Title: Bos taurus PPP2R2B, Serine/threonine-protein phosphatase 2A 55 kDa regulatory subunit B beta isoform

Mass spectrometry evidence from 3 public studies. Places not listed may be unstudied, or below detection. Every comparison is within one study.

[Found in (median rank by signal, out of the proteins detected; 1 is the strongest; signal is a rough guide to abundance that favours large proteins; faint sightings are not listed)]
- sperm; no. 1400 of 2500 (1 study)
- peripheral blood lymphocytes; no. 1200 of 1900 (1 study)
- cumulus cells; no. 1500 of 2100 (1 study)